Title: Mus musculus Condensin complex subunit 1 (Ncapd2) (entries 1 to 156 of 312)

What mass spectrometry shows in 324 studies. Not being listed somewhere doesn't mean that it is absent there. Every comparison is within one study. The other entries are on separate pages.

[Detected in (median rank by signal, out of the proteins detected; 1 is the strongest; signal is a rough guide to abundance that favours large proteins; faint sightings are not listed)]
B cells	#120 of 7500 (1 study)
lymph node T cells	#200 of 7000 (1 study)
embryo head	#210 of 7400 (1 study)
B16-F10 cells	#220 of 7400 (1 study)
ML-1 cells	#220 of 7000 (1 study)
retinal progenitor cells	#200 of 4700 (1 study)
reticulocytes	#140 of 2000 (1 study)
B16 cells	#290 of 5600 (1 study)
spinal cord neural stem cells	#310 of 5400 (1 study)
Th2 cells	#380 of 7200 (2 studies, 280 to 470)
bone marrow pro/pre-B cells	#300 of 4200 (1 study)
muscle satellite cells	#290 of 2700 (1 study)
anterior presomitic mesoderm	#490 of 7500 (1 study)
neocortex	#420 of 5100 (1 study)
NSC-34 cells	#470 of 6300 (1 study)
somites	#510 of 7500 (1 study)
bone marrow inflammatory monocytes	#480 of 6700 (1 study)
activated splenocytes	#440 of 5000 (1 study)
posterior presomitic mesoderm	#540 of 7400 (1 study)
N9 microglia	#500 of 6300 (1 study)
AML cells	#480 of 5600 (1 study)
MH22a cells	#550 of 6300 (1 study)
spermatogonia	#560 of 5900 (2 studies, 530 to 580)
cytotoxic T cells	#580 of 6600 (5 studies, 470 to 750)
Ba/F3 cells	#520 of 4900 (3 studies, 420 to 710)
T-cell blasts	#490 of 4100 (1 study)
head	#600 of 5800 (1 study)
gastruloids	#570 of 5000 (1 study)
LLC cells	#620 of 5500 (1 study)
MutuDC cells	#680 of 6400 (1 study)
embryo	#640 of 5700 (1 study)
blood progenitor cells	#780 of 8300 (1 study)
KPK cells	#550 of 3700 (1 study)
Pfa1 cells	#600 of 4100 (1 study)
Th17 cells	#660 of 4600 (2 studies, 290 to 1000)
thymus	#900 of 7800 (3 studies, 540 to 1100)
fibroblasts	#830 of 6400 (2 studies, 520 to 1100)
immortalized macrophages	#740 of 4900 (1 study)
MPC3 cells	#530 of 2500 (1 study)
embryonic stem cells	#740 of 4900 (26 studies, middle half 480 to 1400)
CLU177 cells	#690 of 4100 (1 study)
spermatocytes	#900 of 7000 (1 study)
induced regulatory T cells	#670 of 3800 (1 study)
tail tendon	#540 of 2300 (1 study)
Hoxb8 progenitor cells	#810 of 4800 (1 study)
CGR8 cells	#940 of 6000 (1 study)
γδT17 cells	#960 of 6100 (1 study)
lineage-negative bone marrow cells	#780 of 4000 (1 study)
E0771 cells	#960 of 6000 (1 study)
T cells	#990 of 6100 (3 studies, 390 to 1200)
bone marrow monocytes	#820 of 4100 (1 study)
LM3 cells	#980 of 5800 (1 study)
pluripotent stem cells	#1100 of 7000 (1 study)
Hepa 1-6 cells	#1200 of 7800 (1 study)
CD8+ T cells	#1100 of 6700 (12 studies, middle half 690 to 1500)
lung adenocarcinoma cells	#1000 of 5500 (1 study)
KP-1 cells	#860 of 3600 (1 study)
RAW264.7 cells	#1000 of 5300 (3 studies, 870 to 1700)
bone marrow neutrophils	#940 of 4000 (3 studies, 850 to 2500)
preCFU-E bone marrow progenitors	#1000 of 4400 (1 study)
activated CD4+ T cells	#1000 of 4800 (1 study)
embryonic fibroblasts	#1200 of 5900 (22 studies, middle half 760 to 1800)
pre-B cells	#830 of 3000 (2 studies, 450 to 1200)
CT26 cells	#730 of 2100 (1 study)
Hoxb8-derived neutrophils	#1000 of 3900 (1 study)
CD4+ T cells	#1300 of 7100 (7 studies, 510 to 4000)
MEF cells	#1200 of 5100 (1 study)
mIMCD-3 cells	#1200 of 5100 (2 studies, 870 to 1500)
preMegE bone marrow progenitors	#1100 of 4200 (1 study)
neural progenitor cells	#820 of 2400 (3 studies, 650 to 880)
C2C12 cells	#1300 of 6100 (2 studies)
muscle stem cells	#1400 of 6900 (1 study)
hematopoietic progenitor cells	#1400 of 6600 (1 study)
lung neutrophils	#1100 of 4200 (1 study)
bone marrow	#1200 of 4400 (4 studies, 660 to 1500)
cortical neurons (Mus musculus with West Nile virus)	#1200 of 4800 (1 study)
cortical astrocytes	#1400 of 6500 (1 study)
BV-2 cells	#1400 of 6200 (3 studies, 1100 to 2800)
bone marrow-derived macrophages	#1400 of 6200 (6 studies, 340 to 3900)
lung tumor	#1300 of 5000 (2 studies, 490 to 2100)
embryonic cerebral cortex	#1500 of 6200 (2 studies, 1400 to 1500)
pancreatic epithelial cells	#1400 of 5400 (1 study)
activated T cells	#900 of 2300 (1 study)
bEnd.3 cells	#1400 of 5300 (2 studies, 1300 to 1500)
lung tumor-derived cells	#820 of 1800 (1 study)
colon (Mus musculus with Citrobacter rodentium)	#1300 of 4700 (1 study)
neural stem cells	#1300 of 4000 (3 studies, 520 to 1400)
Hoxb8-FL cells	#1000 of 2600 (1 study)
BMA3.1A7 cells	#1500 of 5500 (1 study)
J774A.1 cells	#1600 of 5900 (1 study)
NIH-3T3 cells	#1400 of 4900 (7 studies, 670 to 1900)
immortalized bone marrow-derived macrophages	#1400 of 4400 (5 studies, 650 to 2100)
back skin	#1300 of 3600 (1 study)
MIN6 cells	#1600 of 5600 (2 studies, 440 to 2700)
spleen	#1800 of 7500 (9 studies, middle half 1000 to 2600)
IMG microglial cells	#1900 of 7700 (2 studies, 1700 to 2100)
leukemia stem cells	#1700 of 6100 (2 studies)
tenocytes	#1800 of 6200 (1 study)
preosteoclasts	#1700 of 5600 (1 study)
GT1-7 cells	#1400 of 3700 (1 study)
forearm bone	#1800 of 6400 (1 study)
femur	#1900 of 6200 (1 study)
Pfa1 embryonic fibroblasts	#1000 of 1900 (1 study)
skin fibroblasts	#1700 of 5400 (1 study)
pancreatic cancer cells	#2000 of 7100 (1 study)
kidney medullary cells	#1600 of 4200 (1 study)
pelvis	#1900 of 6100 (1 study)
Neuro-2a cells	#2100 of 6900 (3 studies, 1600 to 2500)
intestinal organoids	#1700 of 4600 (3 studies, 1000 to 1800)
colon epithelial cells	#1900 of 5800 (4 studies, 670 to 2900)
small intestine	#2100 of 6900 (1 study)
spinal cord macrophages	#2400 of 8400 (1 study)
testis	#2100 of 6600 (6 studies, 960 to 4000)
blastocyst	#1800 of 4400 (3 studies, 1500 to 2100)
cardiac outflow tract	#2100 of 6200 (1 study)
cortical cultures (Mus musculus with Human alphaherpesvirus 1)	#1700 of 4100 (1 study)
neuroblastoma tumor	#2500 of 8200 (2 studies, 1100 to 3900)
RAW264.7 cells (Mus musculus with Streptococcus suis)	#1500 of 2800 (1 study)
mammary tumor cells	#1400 of 2700 (1 study)
colon	#2500 of 8200 (4 studies, 830 to 5000)
spleen B cells	#2200 of 5900 (2 studies, 1900 to 2400)
hepatoma cells	#2600 of 8600 (1 study)
ovary	#2400 of 6900 (2 studies, 1700 to 3100)
primary myoblasts	#2000 of 5000 (2 studies, 2000 to 2100)
AML12 cells	#1900 of 4100 (3 studies, 1600 to 2100)
cortical cultures	#1900 of 4200 (1 study)
round spermatids	#2300 of 6100 (2 studies, 1400 to 3200)
jejunum	#2500 of 6700 (2 studies, 2300 to 2700)
ileum	#2300 of 6100 (1 study)
cortex	#2500 of 6700 (1 study)
calvaria	#2100 of 4600 (1 study)
pancreatic cancer organoids	#2200 of 5100 (1 study)
lung fibroblasts	#2700 of 7100 (1 study)
natural killer cells	#2200 of 4600 (2 studies, 1600 to 2800)
activated B cells	#2900 of 7800 (2 studies, 1800 to 3900)
mast cells	#2700 of 6600 (1 study)
synovial fluid cells	#1800 of 3100 (1 study)
forepaw	#1900 of 3500 (1 study)
lung	#2600 of 5800 (3 studies, 2200 to 3700)
NCU10K cells	#2100 of 3600 (1 study)
blood basophils	#2100 of 3700 (1 study)
bone marrow-derived dendritic cells	#2000 of 3200 (1 study)
cortical neurons	#2600 of 5200 (4 studies, 1400 to 5600)
pericytes	#2600 of 5000 (1 study)
small intestine epithelium	#2400 of 4200 (2 studies, 1800 to 3000)
inhibitory forebrain neurons	#2300 of 3800 (1 study)
fetal liver HSPCs	#2300 of 3800 (1 study)
spinal cord stem cell cultures	#2600 of 4900 (1 study)
small cell lung cancer cells	#2800 of 5700 (1 study)
cancer-associated fibroblasts	#2800 of 5500 (1 study)
granulosa cells	#2200 of 3200 (1 study)
blood myeloid cells	#3000 of 6000 (1 study)
kidney	#3400 of 7500 (2 studies, 2400 to 4400)
intestinal epithelial cells	#3400 of 7300 (1 study)
proximal colon	#3100 of 5900 (1 study)
heart	#3400 of 6800 (2 studies, 2900 to 3800)